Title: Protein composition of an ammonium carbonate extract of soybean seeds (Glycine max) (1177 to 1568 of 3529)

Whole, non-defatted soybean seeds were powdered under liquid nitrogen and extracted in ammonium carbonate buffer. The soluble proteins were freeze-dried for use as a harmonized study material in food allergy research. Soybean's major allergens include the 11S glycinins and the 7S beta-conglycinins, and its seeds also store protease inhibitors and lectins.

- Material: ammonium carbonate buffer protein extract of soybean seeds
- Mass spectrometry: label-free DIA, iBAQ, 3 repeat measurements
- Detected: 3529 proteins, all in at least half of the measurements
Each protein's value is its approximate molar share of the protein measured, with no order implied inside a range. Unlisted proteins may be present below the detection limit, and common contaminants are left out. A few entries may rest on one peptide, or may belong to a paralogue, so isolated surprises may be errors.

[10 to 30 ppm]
Gene or accession	Name
A0A088AWT3	alpha,alpha-trehalose-phosphate synthase (UDP-forming)
A0A0R0E9X9	ACT domain-containing protein ACR
A0A0R0EE15	chorismate synthase
A0A0R0EX89	K Homology domain-containing protein
A0A0R0F896	Serine aminopeptidase S33 domain-containing protein
A0A0R0FAJ6	Aldehyde dehydrogenase domain-containing protein
A0A0R0FC89	ATP-dependent Clp protease proteolytic subunit
A0A0R0FIN9	Histone H2A/H2B/H3 domain-containing protein
A0A0R0FLS7	Translocon-associated protein subunit beta
A0A0R0FX70	Cytochrome b-c1 complex subunit 6
A0A0R0G0T0	fructokinase
A0A0R0G189	Cullin-1
A0A0R0G869	Pyruvate dehydrogenase E1 component subunit beta
A0A0R0G928	ubiquitinyl hydrolase 1
A0A0R0GJG2	Glycosyltransferase
A0A0R0GTU4	Enoyl reductase (ER) domain-containing protein
A0A0R0GUR9	N-acyl-aliphatic-L-amino acid amidohydrolase
A0A0R0GZH5	Signal recognition particle 14 kDa protein
A0A0R0H0I8	Uncharacterized protein
A0A0R0HDA3	Protein disulfide-isomerase
A0A0R0HJA9	(S)-hydroxynitrile lyase
A0A0R0HL09	phosphoribosylanthranilate isomerase
A0A0R0HSC1	U2A'/phosphoprotein 32 family A C-terminal domain-containing protein
A0A0R0HXT4	Uncharacterized protein
A0A0R0I2M6	Peroxidase
A0A0R0I5G1	valine--tRNA ligase
A0A0R0I9D1	eRF1 domain-containing protein
A0A0R0IB61	Methylthioribose-1-phosphate isomerase
A0A0R0IMT3	Isocitrate dehydrogenase
A0A0R0IY70	Serine/threonine-protein phosphatase 2A 55 kDa regulatory subunit B
A0A0R0J464	Malonate--CoA ligase
A0A0R0JD84	Glycine cleavage system H protein
A0A0R0JDI7	MPN domain-containing protein
A0A0R0JPJ7	ATP synthase subunit gamma
A0A0R0JQU1	RRM domain-containing protein
A0A0R0JY56	(S)-ureidoglycine aminohydrolase
A0A0R0K5I7	EF-hand domain-containing protein
A0A0R0K7S9	WPP domain-containing protein
A0A0R0K806	UspA domain-containing protein
A0A0R0K8M4	MBD domain-containing protein
A0A0R0KA35	Protein-L-isoaspartate O-methyltransferase
A0A0R0KFD0	HMG box domain-containing protein
A0A0R0KUQ0	Eukaryotic translation initiation factor 3 subunit H
A0A0R4J2N8	Fe2OG dioxygenase domain-containing protein
A0A0R4J3D2	Sm domain-containing protein
A0A368UI10	4-hydroxy-tetrahydrodipicolinate reductase
ALDH2B2	aldehyde dehydrogenase (NAD(+))
ALDH7B1	Aldehyde dehydrogenase family 7 member A1
atp9	ATP synthase subunit 9, mitochondrial
B0M1B8	Citrate synthase
C6F119	Chloroplast RNA binding protein
C6SV60	Small ribosomal subunit protein bS20c
C6SVD0	Uncharacterized protein
C6SVH9	Small nuclear ribonucleoprotein G
C6SWC1	Double-stranded DNA-binding protein
C6SWD4	NADH dehydrogenase [ubiquinone] 1 beta subcomplex subunit 9
C6SWG5	Sm domain-containing protein
C6SWT2	U6 snRNA-associated Sm-like protein LSm8
C6SXA0	RRM domain-containing protein
C6SXG4	Single-stranded DNA binding protein Ssb-like OB fold domain-containing protein
C6SXJ9	Cytochrome b-c1 complex subunit 7
C6SYA3	Vacuolar protein sorting-associated protein 29
C6SYG7	Cysteine proteinase inhibitor
C6SYI1	Coatomer subunit zeta
C6SYS4	Small ribosomal subunit protein uS10c
C6SZI5	Pollen Ole e 1 allergen and extensin family protein
C6SZU4	AP complex subunit sigma
C6T017	Large ribosomal subunit protein uL6 alpha-beta domain-containing protein
C6T078	60S ribosomal protein L35
C6T0M5	DUF538 domain-containing protein
C6T1E0	ACB domain-containing protein
C6T211	Mitochondrial import inner membrane translocase subunit
C6T288	Signal recognition particle 9 kDa protein
C6T2B7	BolA-like protein
C6T2B8	Thioredoxin domain-containing protein
C6T2X8	Ureidoglycolate hydrolase
C6T3I7	Proteasome subunit beta
C6T4X8	Thioesterase domain-containing protein
C6T518	Succinate dehydrogenase subunit 5, mitochondrial
C6T5F2	Maternal effect embryo arrest 59
C6T8Y2	monodehydroascorbate reductase (NADH)
C6T990	diaminopimelate epimerase
C6TAC5	Macro domain-containing protein
C6TBG9	Adenosine kinase
C6TCH7	Ribosome-recycling factor, chloroplastic
C6TEW4	RRM domain-containing protein
C6TEZ3	PX domain-containing protein
C6TFE2	Peroxygenase 5
C6TGN9	UspA domain-containing protein
C6TIE2	AB hydrolase-1 domain-containing protein
C6TKI4	Proteasome subunit alpha type
eIF4E1	Eukaryotic translation initiation factor 4E-1
GDH2	Glutamate dehydrogenase
GLYMA_03G121100	4-alpha-glucanotransferase
GLYMA_03G229000	Protein transport protein Sec24-like
GLYMA_04G233700	Importin N-terminal domain-containing protein
GLYMA_06G272000	Knottin scorpion toxin-like domain-containing protein
GLYMA_08G015900	Puromycin-sensitive aminopeptidase
GLYMA_08G111000	Beta-galactosidase
GLYMA_09G032900	Uncharacterized protein
GLYMA_13G061100	Uncharacterized protein
GLYMA_13G072300	Uncharacterized protein
GLYMA_13G130900	Uncharacterized protein
GLYMA_13G357200	Small ribosomal subunit protein uS17c
GLYMA_14G043600	Glycosyltransferase
GLYMA_16G014100	Pectinesterase
GLYMA_17G002400	2-C-methyl-D-erythritol 4-phosphate cytidylyltransferase, chloroplastic
GLYMA_17G153500	Uncharacterized protein
GLYMA_20G095000	Phosphoacetylglucosamine mutase
GLYMA_20G114000	Phosphatase PP2A regulatory subunit A/Splicing factor 3B subunit 1-like HEAT repeat domain-containing protein
Gm pdis-1a	protein disulfide-isomerase
GME1	GDP-mannose 3',5'-epimerase
GmSGT3	Soyasaponin III rhamnosyltransferase
GSA1	Glutamate-1-semialdehyde 2,1-aminomutase, chloroplastic
GSTL5	glutathione transferase
GSTU58	glutathione transferase
GSTU59	glutathione transferase
HDT1	Histone deacetylase HDT1
HEMB	Delta-aminolevulinic acid dehydratase, chloroplastic
HSP17.5-E	17.5 kDa class I heat shock protein
HSP90-1	HSP90-1
HSP90A1	Heat shock protein 90-1
I1J753	SOUL heme-binding family protein
I1J8T9	glucose-6-phosphate 1-epimerase
I1J8Y0	Xaa-Pro aminopeptidase
I1JF32	H15 domain-containing protein
I1JG19	Plastid lipid-associated protein/fibrillin conserved domain-containing protein
I1JHM4	Eukaryotic translation initiation factor 2 subunit beta
I1JKG5	Anion-transporting ATPase-like domain-containing protein
I1JL80	Ferritin
I1JN67	Methyltransferase type 11 domain-containing protein
I1JPG3	Arginine/serine-rich splicing factor
I1JR22	ATP citrate synthase
I1JTI7	Protein TIC 22, chloroplastic
I1JWM3	UDP-arabinopyranose mutase
I1JXU2	Thioesterase domain-containing protein
I1JZ45	L-ascorbate peroxidase
I1K099	argininosuccinate synthase
I1K2Y0	Tubulin beta chain
I1K4M0	Bifunctional aspartate aminotransferase and glutamate/aspartate-prephenate aminotransferase
I1K648	ABC transporter domain-containing protein
I1K956	RRM domain-containing protein
I1KBB9	OBG-type G domain-containing protein
I1KBN9	DUF7733 domain-containing protein
I1KGN9	glyoxylate reductase (NADP(+))
I1KK66	glutathione transferase
I1KN68	Glycosyltransferase
I1KV60	RuvB-like helicase
I1KWA5	non-specific serine/threonine protein kinase
I1KXQ3	Uncharacterized protein
I1KXU2	60S ribosomal protein L34
I1KYV2	Uridine kinase
I1KZ13	mitochondrial processing peptidase
I1KZJ0	Uncharacterized protein
I1L068	Guanine nucleotide regulatory protein
I1L281	Heparanase-like protein 3
I1L3W4	Eukaryotic translation initiation factor 3 subunit J
I1L5L1	Ribosomal protein
I1L655	Vacuolar proton pump subunit B
I1L9P5	Sucrose-phosphatase
I1LBM9	H15 domain-containing protein
I1LDZ4	DUF3700 domain-containing protein
I1LEQ8	Fructose-bisphosphate aldolase
I1LG41	Protein phosphatase methylesterase 1
I1LI99	Uncharacterized protein
I1LJJ4	Uncharacterized protein
I1LME9	pyridoxal kinase
I1LN74	Bifunctional inhibitor/plant lipid transfer protein/seed storage helical domain-containing protein
I1LSM6	Trafficking protein particle complex subunit
I1LTR4	C2H2-type domain-containing protein
I1LXQ1	AMP-dependent synthetase/ligase domain-containing protein
I1M137	dihydroxy-acid dehydratase
I1M296	CTLH domain-containing protein
I1M2J1	inorganic diphosphatase
I1M592	threonine synthase
I1M643	Isopropylmalate dehydrogenase-like domain-containing protein
I1M965	SHSP domain-containing protein
I1MC68	Cysteine proteinase
I1MPM3	Tripeptidyl-peptidase 2
I1MQX3	Acetyl-CoA C-acetyltransferase
I1MT39	Lipocalin/cytosolic fatty-acid binding domain-containing protein
I1MX60	Glutathione peroxidase
I1N6V9	Uncharacterized protein
I1N9G0	Small nuclear ribonucleoprotein Sm D1
I1N9L7	Uncharacterized protein
I1NBV8	soluble epoxide hydrolase
I1NDS2	FHA domain-containing protein
I1NFY2	S-methyl-5-thioribose kinase
I1NGH9	Hcy-binding domain-containing protein
IF7GT5	Glycosyltransferase
IMT1	caffeate O-methyltransferase
K7LI85	Amine oxidase
K7LJN9	Acyl carrier protein
K7MAQ4	Glutamine amidotransferase type-2 domain-containing protein
K7MNQ0	SCP2 domain-containing protein
LEA-2	Late-embryogenesis abundant protein 2
LOC100194422	Histidine kinase/HSP90-like ATPase domain-containing protein
LOC100305477	V-type proton ATPase subunit G
LOC100305533	Uncharacterized protein
LOC100305550	Ribosomal protein
LOC100305906	Glutaredoxin domain-containing protein
LOC100305981	Large ribosomal subunit protein uL13c
LOC100306052	Ribosomal protein L15
LOC100306084	Proteasome subunit beta
LOC100306183	Large ribosomal subunit protein uL15/eL18 domain-containing protein
LOC100306416	Histone H3
LOC100499711	Ferredoxin
LOC100499809	Ubiquitin thioesterase OTU
LOC100499912	Small ribosomal subunit protein uS10 domain-containing protein
LOC100499978	Ribosomal protein L13a
LOC100500012	Thioredoxin
LOC100500108	60S ribosomal protein L18a
LOC100500678	Nascent polypeptide-associated complex subunit beta
LOC100527041	Beta-hexosaminidase
LOC100527133	Glycolipid transfer protein domain-containing protein
LOC100527275	Ribosomal protein L19
LOC100775180	Citrate synthase
LOC100775301	WBb225L1.16 protein
LOC100775463	RuBisCO large subunit-binding protein subunit alpha, chloroplastic
LOC100776258	Protein EXORDIUM-like 2
LOC100776544	Prolyl endopeptidase
LOC100776647	Subtilisin-like protease
LOC100777248	Prohibitin
LOC100777906	W2 domain-containing protein
LOC100778196	Ig-like domain-containing protein
LOC100779355	Phosphoserine aminotransferase
LOC100779619	Aspartic proteinase
LOC100779769	tRNA-binding domain-containing protein
LOC100779929	RRM domain-containing protein
LOC100780093	acetylglutamate kinase
LOC100780377	oligopeptidase A
LOC100780731	Uncharacterized protein
LOC100781302	ERBB-3 BINDING PROTEIN 1
LOC100781418	Citrate synthase
LOC100781465	Isopropylmalate dehydrogenase-like domain-containing protein
LOC100781899	Carboxypeptidase
LOC100782087	Uncharacterized protein
LOC100783150	Alpha-L-arabinofuranosidase B arabinose-binding domain-containing protein
LOC100783948	UDP-arabinopyranose mutase
LOC100783972	FAD dependent oxidoreductase domain-containing protein
LOC100784636	Thaumatin-like protein
LOC100784787	Thioredoxin domain-containing protein
LOC100784817	NAD-dependent epimerase/dehydratase domain-containing protein
LOC100785017	Histidine kinase/HSP90-like ATPase domain-containing protein
LOC100785271	4-alpha-glucanotransferase
LOC100785346	Clp R domain-containing protein
LOC100785706	UspA domain-containing protein
LOC100786103	Isocitrate dehydrogenase
LOC100786132	RRM domain-containing protein
LOC100786604	Uncharacterized protein
LOC100786658	Xanthoxin dehydrogenase
LOC100787098	Aconitase/3-isopropylmalate dehydratase large subunit alpha/beta/alpha domain-containing protein
LOC100787182	phosphoribosylaminoimidazole carboxylase
LOC100787194	Tryptophan--tRNA ligase, cytoplasmic
LOC100787298	N-carbamoylputrescine amidase
LOC100787558	Sulfite oxidase
LOC100788470	Carbamoyl phosphate synthase small chain, chloroplastic
LOC100788630	Peptidase A1 domain-containing protein
LOC100789420	Cupin type-1 domain-containing protein
LOC100789838	W2 domain-containing protein
LOC100789920	Glucose-1-phosphate adenylyltransferase
LOC100790481	Proteasome subunit alpha type
LOC100790506	spermidine synthase
LOC100790627	Acyl-coenzyme A oxidase
LOC100791301	Uncharacterized protein
LOC100791472	Signal recognition particle subunit SRP72
LOC100791511	Peptidase A1 domain-containing protein
LOC100791559	Enoyl reductase (ER) domain-containing protein
LOC100791763	methylcrotonoyl-CoA carboxylase
LOC100791779	Cytochrome b5 heme-binding domain-containing protein
LOC100792137	UDP-glucose 4-epimerase
LOC100792317	60S ribosomal protein L12
LOC100792325	phenylalanine--tRNA ligase
LOC100792337	Protein CutA, chloroplastic
LOC100792647	Uncharacterized protein
LOC100792812	Tryptophan synthase
LOC100792837	Transportin-1
LOC100793485	Eukaryotic translation initiation factor 3 subunit I
LOC100794121	Peptidase M20 dimerisation domain-containing protein
LOC100794470	Nucleolar protein 56
LOC100794849	Phospholipase D
LOC100794937	40S ribosomal protein S8
LOC100795636	Pectinesterase
LOC100795806	Uncharacterized protein
LOC100796209	Probable bifunctional methylthioribulose-1-phosphate dehydratase/enolase-phosphatase E1
LOC100796371	Tubulin alpha chain
LOC100796372	Co-chaperone protein p23
LOC100796561	Glycine cleavage system H protein
LOC100796848	RRM domain-containing protein
LOC100796947	folate gamma-glutamyl hydrolase
LOC100797187	Cytosol aminopeptidase domain-containing protein
LOC100797258	Ras-related protein RABA2a
LOC100797559	Enoyl reductase (ER) domain-containing protein
LOC100797782	GDP-mannose 4,6-dehydratase
LOC100798053	Sulfurtransferase
LOC100798079	Uncharacterized protein
LOC100798293	acetylornithine transaminase
LOC100798298	SHSP domain-containing protein
LOC100798787	Sucrose-phosphate synthase
LOC100798975	Aldose 1-epimerase
LOC100799026	60S ribosomal export protein NMD3
LOC100799250	Dienelactone hydrolase domain-containing protein
LOC100799344	Malic enzyme
LOC100799603	ATP synthase subunit delta', mitochondrial
LOC100800540	Outer envelope pore protein 16-2, chloroplastic
LOC100800781	Uncharacterized protein
LOC100800946	Metalloenzyme domain-containing protein
LOC100801250	Glutamate dehydrogenase
LOC100801253	Uncharacterized protein
LOC100801527	Probable N-acetyl-gamma-glutamyl-phosphate reductase, chloroplastic
LOC100801951	Phosphoglycerate kinase
LOC100801962	2Fe-2S ferredoxin-type domain-containing protein
LOC100802336	Clp R domain-containing protein
LOC100802485	FAD-dependent oxidoreductase domain-containing protein 1
LOC100802565	CENP-V/GFA domain-containing protein
LOC100802675	Uncharacterized protein
LOC100802984	Remorin C-terminal domain-containing protein
LOC100803287	UDP-arabinopyranose mutase
LOC100803974	soluble epoxide hydrolase
LOC100804036	Beta-galactosidase
LOC100804707	Imidazoleglycerol-phosphate dehydratase
LOC100805113	NAD(P)H dehydrogenase (quinone)
LOC100805445	Importin N-terminal domain-containing protein
LOC100805538	Serine/threonine-protein phosphatase
LOC100805567	UBC core domain-containing protein
LOC100806287	Uncharacterized protein
LOC100806646	Alpha-1,4 glucan phosphorylase
LOC100807162	RNA helicase
LOC100807341	Actin
LOC100807798	NADP-dependent oxidoreductase domain-containing protein
LOC100807911	Leucine aminopeptidase
LOC100807918	Amidase domain-containing protein
LOC100808473	Gfo/Idh/MocA-like oxidoreductase N-terminal domain-containing protein
LOC100808737	DUF538 family protein
LOC100808986	Uncharacterized protein
LOC100809120	3-deoxy-8-phosphooctulonate synthase
LOC100809471	Importin N-terminal domain-containing protein
LOC100809534	Ribonuclease
LOC100809690	Glycoside hydrolase family 31 N-terminal domain-containing protein
LOC100809730	Beta-adaptin-like protein
LOC100809851	tRNA-binding domain-containing protein
LOC100810088	Aconitate hydratase
LOC100810467	PB1 domain-containing protein
LOC100810595	Calnexin homolog
LOC100811095	UDP-glucuronate decarboxylase
LOC100811178	small monomeric GTPase
LOC100811385	Polyadenylate-binding protein
LOC100811444	RING-type E3 ubiquitin transferase
LOC100811525	riboflavin kinase
LOC100811623	MPN domain-containing protein
LOC100811902	Vacuolar protein sorting-associated protein 35
LOC100812259	non-specific serine/threonine protein kinase
LOC100813222	Probable ubiquitin carboxyl-terminal hydrolase MINDY-4
LOC100813263	Uncharacterized protein
LOC100813817	Uncharacterized protein
LOC100814871	DUF3700 domain-containing protein
LOC100815377	Succinate dehydrogenase [ubiquinone] iron-sulfur subunit, mitochondrial
LOC100815644	Mannose-6-phosphate isomerase
LOC100815724	EF-hand domain-containing protein
LOC100816227	Glycosyltransferase
LOC100816406	Glycine-rich protein
LOC100816435	THO1-MOS11 C-terminal domain-containing protein
LOC100816481	Phospholipase A-2-activating protein
LOC100816616	NAD-dependent epimerase/dehydratase domain-containing protein
LOC100816684	Histidinol dehydrogenase, chloroplastic
LOC100816810	6-phosphogluconate dehydrogenase NADP-binding domain-containing protein
LOC100817394	Eukaryotic translation initiation factor 3 subunit B
LOC100818229	RCC1-like domain-containing protein
LOC100818973	N-acetyltransferase domain-containing protein
LOC100819953	Transcription initiation factor TFIID subunit 15b
LOC100819985	Alpha-L-fucosidase
LOC100820359	Uncharacterized protein
LOC100820630	Enoyl reductase (ER) domain-containing protein
LOC102669860	Glycine-rich protein
LOC547523	Leghemoglobin reductase
LOC547526	Probable glutamyl endopeptidase, chloroplastic
LOC547569	HMA domain-containing protein
LOC547714	2-oxoadipate dioxygenase/decarboxylase
LOC547838	Uncharacterized protein
OAS-TL7	Cysteine synthase
PM16	Late-embryogenesis abundant protein
PURA	Adenylosuccinate synthetase, chloroplastic
Q39817	Calnexin homolog
Q3S3F6	Homoserine dehydrogenase
RPL37	Ribosomal protein L37
rps19	Small ribosomal subunit protein uS19c
rps3	Small ribosomal subunit protein uS3c
sas3	Asparagine synthetase [glutamine-hydrolyzing]
SG-4	Glycosyltransferase
SGF14L	14-3-3 domain-containing protein
SNAP11	Soluble NSF attachment protein 11
SRC2	Protein SRC2